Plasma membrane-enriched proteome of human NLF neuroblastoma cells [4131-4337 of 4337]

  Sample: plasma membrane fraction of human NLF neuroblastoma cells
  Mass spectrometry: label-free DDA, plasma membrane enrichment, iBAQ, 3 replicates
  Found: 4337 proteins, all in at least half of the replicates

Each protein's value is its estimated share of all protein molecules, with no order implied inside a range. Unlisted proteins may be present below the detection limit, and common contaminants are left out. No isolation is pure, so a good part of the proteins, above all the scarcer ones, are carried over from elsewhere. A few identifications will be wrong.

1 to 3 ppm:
Adhesion G protein-coupled receptor B3 (ADGRB3): known location: cell membrane; Annexin A7 (ANXA7); Rho GTPase-activating protein 35 (ARHGAP35): known location: cytoplasm and cytoskeleton; Rho guanine nucleotide exchange factor 11 (ARHGEF11): known location: cytoplasm and membrane; Cyclic AMP-dependent transcription factor ATF-6 beta (ATF6B): known location: endoplasmic reticulum and nucleus; BMP-2-inducible protein kinase (BMP2K): known location: nucleus; Voltage-dependent T-type calcium channel subunit alpha-1H (CACNA1H): known location: cell membrane; Cell division cycle and apoptosis regulator protein 1 (CCAR1): known location: cytoplasm and perinuclear region; Centriolar coiled-coil protein of 110 kDa (CCP110): known location: cytoplasm and cytoskeleton; Inhibitor of nuclear factor kappa-B kinase subunit alpha (CHUK): known location: cytoplasm and nucleus; Cleavage and polyadenylation specificity factor subunit 2 (CPSF2): known location: nucleus; Serine/threonine-protein kinase DCLK1 (DCLK1); Eukaryotic translation initiation factor 2D (EIF2D): known location: cytoplasm; Exosome complex component 10 (EXOSC10): known location: cytoplasm and nucleus; Frizzled-3 (FZD3): known location: membrane and cell membrane; General transcription factor 3C polypeptide 4 (GTF3C4): known location: nucleus; Lymphoid-specific helicase (HELLS): known location: nucleus.
Integrator complex subunit 10 (INTS10): known location: nucleus; IQ motif and SEC7 domain-containing protein 1 (IQSEC1): known location: cytoplasm and nucleus; Alpha-mannosidase 2x (MAN2A2): known location: Golgi; Guanine nucleotide exchange factor DBS (MCF2L): known location: cytoplasm and cell membrane; PAX3- and PAX7-binding protein 1 (PAXBP1): known location: nucleus; E3 ubiquitin-protein ligase PDZRN3 (PDZRN3): known location: synapse and cytoplasm; GPI ethanolamine phosphate transferase 3, catalytic subunit (PIGO): known location: endoplasmic reticulum; Phosphatidylinositol 4-phosphate 3-kinase C2 domain-containing subunit alpha (PIK3C2A): known location: cell membrane and cytoplasmic vesicle; Pogo transposable element with ZNF domain (POGZ): known location: nucleus and chromosome; Endothelial protein C receptor (PROCR): known location: membrane; Ras GTPase-activating protein 1 (RASA1): known location: cytoplasm; Scaffold attachment factor B2 (SAFB2): known location: cytoplasm and nucleus; Selenocysteine lyase (SCLY): known location: cytoplasm and cytosol; Nucleotide exchange factor SIL1 (SIL1): known location: endoplasmic reticulum; Protein-lysine N-trimethyltransferase SMYD5 (SMYD5): known location: cytoplasm; Sorting nexin-18 (SNX18): known location: endomembrane system and endosome membrane; Cohesin subunit SA-2 (STAG2): known location: nucleus and chromosome.
SURP and G-patch domain-containing protein 1 (SUGP1): known location: nucleus; Nesprin-1 (SYNE1): known location: nucleus and cytoplasm; Nesprin-2 (SYNE2): known location: nucleus and sarcoplasmic reticulum membrane; Tuftelin-interacting protein 11 (TFIP11): known location: cytoplasm and nucleus; DNA topoisomerase 3-beta-1 (TOP3B); Non-receptor tyrosine-protein kinase TYK2 (TYK2); Regulator of nonsense transcripts 2 (UPF2): known location: cytoplasm and perinuclear region; Ubiquitin carboxyl-terminal hydrolase 15 (USP15): known location: cytoplasm and nucleus; Ubiquitin carboxyl-terminal hydrolase 3 (USP3): known location: nucleus and cytoplasm; Intermembrane lipid transfer protein VPS13A (VPS13A): known location: mitochondrion and endoplasmic reticulum; WD repeat-containing protein 19 (WDR19): known location: cell projection and cilium; WD repeat-containing protein 20 (WDR20): known location: cytoplasm and nucleus; Cytoplasmic 60S subunit biogenesis factor ZNF622 (ZNF622): known location: cytoplasm and nucleus; Zinc finger protein 787 (ZNF787): known location: nucleus.

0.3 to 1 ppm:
Very long-chain specific acyl-CoA dehydrogenase, mitochondrial (ACADVL): known location: mitochondrion; Adhesion G protein-coupled receptor A3 (ADGRA3): known location: membrane; A-kinase anchor protein 9 (AKAP9): known location: Golgi and cytoplasm; Alkaline phosphatase, tissue-nonspecific isozyme (ALPL): known location: cell membrane and extracellular vesicle membrane; Ankyrin repeat domain-containing protein 17 (ANKRD17): known location: cytoplasm and nucleus; Serine/threonine-protein phosphatase 6 regulatory ankyrin repeat subunit A (ANKRD28): known location: nucleus and nucleoplasm; Anillin (ANLN): known location: nucleus and cytoplasm; Apoptotic protease-activating factor 1 (APAF1): known location: cytoplasm; Serine/threonine-protein kinase A-Raf (ARAF); Apoptosis-resistant E3 ubiquitin protein ligase 1 (AREL1); Brefeldin A-inhibited guanine nucleotide-exchange protein 1 (ARFGEF1): known location: cytoplasm and perinuclear region; Arfaptin-2 (ARFIP2): known location: Golgi; Rho GTPase-activating protein 10 (ARHGAP10): known location: cytoplasm and perinuclear region; Rho GTPase-activating protein 5 (ARHGAP5): known location: cytoplasm and cell membrane; Rho guanine nucleotide exchange factor 10 (ARHGEF10).
AT-rich interactive domain-containing protein 1A (ARID1A): known location: nucleus; Abnormal spindle-like microcephaly-associated protein (ASPM): known location: cytoplasm and cytoskeleton; Bromodomain adjacent to zinc finger domain protein 1A (BAZ1A): known location: nucleus; Bridge-like lipid transfer protein family member 1 (BLTP1): known location: cell membrane and endoplasmic reticulum; Bridge-like lipid transfer protein family member 2 (BLTP2): known location: cell membrane and endoplasmic reticulum; Nucleosome-remodeling factor subunit BPTF (BPTF): known location: cytoplasm and nucleus; E3 ubiquitin-protein ligase CBL-B (CBLB): known location: cytoplasm; Protein Daple (CCDC88C): known location: cytoplasm and cell junction; Cingulin (CGN): known location: cell junction and tight junction; Chloride channel protein 2 (CLCN2): known location: cell membrane and basolateral cell membrane; ATP-dependent clpX-like chaperone, mitochondrial (CLPX): known location: mitochondrion; Claspin (CLSPN): known location: nucleus; Calsyntenin-1 (CLSTN1): known location: postsynaptic cell membrane and endoplasmic reticulum; CKLF-like MARVEL transmembrane domain-containing protein 3 (CMTM3): known location: membrane; Connector enhancer of kinase suppressor of ras 2 (CNKSR2): known location: cytoplasm and membrane.
Cleavage and polyadenylation specificity factor subunit 1 (CPSF1): known location: nucleus and nucleoplasm; ATP-dependent DNA helicase DDX31 (DDX31): known location: nucleus and nucleolus; DENN domain-containing protein 4C (DENND4C): known location: cytoplasmic vesicle membrane and cell membrane; Pre-mRNA-splicing factor ATP-dependent RNA helicase DHX16 (DHX16): known location: nucleus and nucleoplasm; Protein diaphanous homolog 2 (DIAPH2): known location: cytoplasm and cytosol; Death-inducer obliterator 1 (DIDO1): known location: cytoplasm and nucleus; Disks large-associated protein 4 (DLGAP4): known location: membrane; Dedicator of cytokinesis protein 4 (DOCK4): known location: cell membrane and cell projection; Dermatan-sulfate epimerase (DSE): known location: endoplasmic reticulum and Golgi; Dystonin (DST): known location: cytoplasm and cytoskeleton; Selenocysteine-specific elongation factor (EEFSEC): known location: cytoplasm and nucleus; Eukaryotic translation initiation factor 4 gamma 3 (EIF4G3); Zinc phosphodiesterase ELAC protein 2 (ELAC2): known location: mitochondrion and nucleus; E1A-binding protein p400 (EP400): known location: nucleus; DNA excision repair protein ERCC-6-like (ERCC6L): known location: chromosome and centromere.
FAST kinase domain-containing protein 2, mitochondrial (FASTKD2): known location: mitochondrion; Protocadherin Fat 4 (FAT4): known location: membrane; FIGNL1-interacting regulator of recombination and mitosis (FIRRM): known location: chromosome and centromere; FK506-binding protein 15 (FKBP15): known location: cytoplasm and cell projection; Filamin-C (FLNC): known location: cytoplasm and membrane; Formin-2 (FMN2): known location: cytoplasm and cytoskeleton; Focadhesin (FOCAD): known location: cell junction and focal adhesion; FERM domain-containing protein 6 (FRMD6): known location: cytoplasm and cell membrane; Protein furry homolog-like (FRYL); Gametocyte-specific factor 1 (GTSF1): known location: cytoplasm; E3 ubiquitin-protein ligase HECW2 (HECW2): known location: cytoplasm and cytoskeleton; Hexokinase-2 (HK2): known location: mitochondrion and cytoplasm; Intraflagellar transport protein 80 homolog (IFT80): known location: cytoplasm and cytoskeleton; Protein turtle homolog A (IGSF9): known location: cell membrane and synapse; Integrator complex subunit 2 (INTS2): known location: nucleus and cytoplasm.
Integrator complex subunit 6 (INTS6): known location: nucleus and chromosome; Importin-8 (IPO8): known location: cytoplasm and nucleus; KN motif and ankyrin repeat domain-containing protein 2 (KANK2): known location: cytoplasm and mitochondrion; Kinesin-like protein KIF14 (KIF14): known location: nucleus and cytoplasm; Kinesin-like protein KIF16B (KIF16B): known location: cytoplasm and cytoskeleton; Kinesin-like protein KIF3A (KIF3A): known location: cytoplasm and cytoskeleton; DNA ligase 3 (LIG3): known location: mitochondrion and nucleus; Leucine-rich repeat and calponin homology domain-containing protein 1 (LRCH1): known location: cytoplasm; Leucine-rich repeats and immunoglobulin-like domains protein 2 (LRIG2): known location: cell membrane and cytoplasm; Low-density lipoprotein receptor-related protein 4 (LRP4): known location: cell membrane; Membrane-associated guanylate kinase, WW and PDZ domain-containing protein 1 (MAGI1): known location: cell junction and tight junction; Serine/threonine-protein kinase MARK2 (MARK2): known location: cell membrane and cytoplasm; Midasin (MDN1): known location: nucleus and nucleolus; GATOR2 complex protein MIOS (MIOS): known location: lysosome; ATPase MORC2 (MORC2): known location: nucleus and cytoplasm.
Unconventional myosin-XVIIIa (MYO18A): known location: Golgi and cytoplasm; Unconventional myosin-Va (MYO5A); Serine/threonine-protein kinase Nek9 (NEK9): known location: cytoplasm and nucleus; Actin remodeling regulator NHS (NHS): known location: apical cell membrane and cell projection; Nidogen-1 (NID1): known location: secreted and extracellular space; NF-kappa-B-repressing factor (NKRF): known location: nucleus and nucleolus; Neuroligin-1 (NLGN1): known location: cell membrane and postsynaptic density; Nucleolar protein 14 (NOP14): known location: nucleus and nucleolus; Nuclear pore complex protein Nup153 (NUP153): known location: nucleus and nuclear pore complex; p21-activated protein kinase-interacting protein 1 (PAK1IP1): known location: nucleus and nucleolus; Protein polybromo-1 (PBRM1): known location: nucleus; Sister chromatid cohesion protein PDS5 homolog A (PDS5A): known location: nucleus; Phosphatase and actin regulator 4 (PHACTR4): known location: cytoplasm and cell projection; PH-interacting protein (PHIP): known location: nucleus; Plexin-A4 (PLXNA4): known location: cell membrane.
DNA-directed RNA polymerase III subunit RPC1 (POLR3A): known location: nucleus and cytoplasm; DNA-directed RNA polymerase, mitochondrial (POLRMT): known location: mitochondrion; DNA primase large subunit (PRIM2); Proteasome activator complex subunit 4 (PSME4): known location: cytoplasm and cytosol; Sulfhydryl oxidase 1 (QSOX1): known location: Golgi and secreted; Geranylgeranyl transferase type-2 subunit beta (RABGGTB); DNA repair protein RAD50 (RAD50): known location: nucleus and chromosome; Ral GTPase-activating protein subunit alpha-1 (RALGAPA1): known location: cytoplasm and nucleus; Ral GTPase-activating protein subunit beta (RALGAPB); Ran-binding protein 6 (RANBP6): known location: cytoplasm and nucleus; Rap guanine nucleotide exchange factor 6 (RAPGEF6): known location: cytoplasm and cell membrane; RAB11-binding protein RELCH (RELCH): known location: recycling endosome and Golgi; Regulator of G-protein signaling 17 (RGS17): known location: membrane and synapse; Telomere-associated protein RIF1 (RIF1): known location: nucleus and chromosome; Rho-associated protein kinase 1 (ROCK1): known location: cytoplasm and cytoskeleton.
Splicing factor, arginine/serine-rich 19 (SCAF1): known location: nucleus; Protein sidekick-2 (SDK2): known location: cell membrane and synapse; Sentrin-specific protease 2 (SENP2): known location: nucleus and nuclear pore complex; SEC14 domain and spectrin repeat-containing protein 1 (SESTD1); Actin-histidine N-methyltransferase (SETD3): known location: cytoplasm and nucleus; Guanine nucleotide exchange protein SMCR8 (SMCR8): known location: cytoplasm and nucleus; Synaptosomal-associated protein 47 (SNAP47): known location: endomembrane system and cytoplasm; Transcription elongation factor SPT5 (SUPT5H): known location: nucleus; Teneurin-1 (TENM1): known location: cell membrane and nucleus; Protein O-mannosyl-transferase TMEM260 (TMEM260): known location: endoplasmic reticulum and membrane; 182 kDa tankyrase-1-binding protein (TNKS1BP1): known location: nucleus and cytoplasm; Tensin-3 (TNS3): known location: cell junction and focal adhesion; Target of EGR1 protein 1 (TOE1): known location: nucleus and nucleolus; Trafficking protein particle complex subunit 10 (TRAPPC10): known location: Golgi; Tetratricopeptide repeat protein 28 (TTC28): known location: cytoplasm and cytoskeleton.
Transcription termination factor 2 (TTF2): known location: cytoplasm and nucleus; TELO2-interacting protein 1 homolog (TTI1): known location: cytoplasm; Gamma-tubulin complex component 4 (TUBGCP4): known location: cytoplasm and cytoskeleton; E3 ubiquitin-protein ligase UBR2 (UBR2): known location: nucleus and chromosome; Protein unc-13 homolog B (UNC13B): known location: cytoplasm and membrane; Uroporphyrinogen decarboxylase (UROD): known location: cytoplasm and cytosol; Ubiquitin carboxyl-terminal hydrolase 24 (USP24); Small subunit processome component 20 homolog (UTP20): known location: nucleus and nucleolus; Utrophin (UTRN): known location: postsynaptic cell membrane and cytoplasm; Protein virilizer homolog (VIRMA): known location: nucleus and nucleoplasm; WD repeat-containing protein 36 (WDR36): known location: nucleus and nucleolus; Serine/threonine-protein kinase WNK1 (WNK1): known location: cytoplasm and nucleus; Exportin-6 (XPO6): known location: nucleus and cytoplasm; Zinc finger CCCH domain-containing protein 14 (ZC3H14): known location: nucleus and cytoplasm; Zinc finger CCCH domain-containing protein 4 (ZC3H4): known location: chromosome.
Zinc finger MYM-type protein 3 (ZMYM3): known location: nucleus.

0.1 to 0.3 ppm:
Protein AHNAK2 (AHNAK2): known location: nucleus; Serine/threonine-protein kinase ATR (ATR): known location: nucleus and chromosome; Chromodomain-helicase-DNA-binding protein 1 (CHD1): known location: nucleus and cytoplasm; ATP-dependent RNA helicase DDX42 (DDX42): known location: cytoplasm and nucleus; Cytoplasmic dynein 2 heavy chain 1 (DYNC2H1): known location: cytoplasm and cytoskeleton; Huntingtin (HTT): known location: cytoplasm and nucleus; Proliferation marker protein Ki-67 (MKI67): known location: chromosome and nucleus; Nipped-B-like protein (NIPBL): known location: nucleus and chromosome; E3 ubiquitin-protein ligase RNF213 (RNF213): known location: cytoplasm and cytosol; E3 ubiquitin-protein ligase RNFT1 (RNFT1): known location: endoplasmic reticulum; Sacsin (SACS): known location: cytoplasm; 28S rRNA (uridine-N(3))-methyltransferase (SPOUT1): known location: cytoplasm and cytoskeleton; Sushi domain-containing protein 2 (SUSD2): known location: cell membrane; KICSTOR complex protein SZT2 (SZT2): known location: lysosome and peroxisome; Transforming growth factor-beta receptor-associated protein 1 (TGFBRAP1): known location: cytoplasm and early endosome; Thyroid receptor-interacting protein 11 (TRIP11): known location: Golgi and cytoplasm; E3 ubiquitin-protein ligase UBR1 (UBR1): known location: cytoplasm and cytosol; Ubiquitin carboxyl-terminal hydrolase 16 (USP16): known location: nucleus and cytoplasm.
Synaptic vesicle membrane protein VAT-1 homolog-like (VAT1L); Intermembrane lipid transfer protein VPS13B (VPS13B): known location: recycling endosome membrane and cytoplasmic vesicle; WD repeat-containing protein 37 (WDR37): known location: cytoplasm and nucleus.

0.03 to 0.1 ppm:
Lysine-specific demethylase 3B (KDM3B): known location: nucleus; Titin (TTN): known location: cytoplasm and nucleus.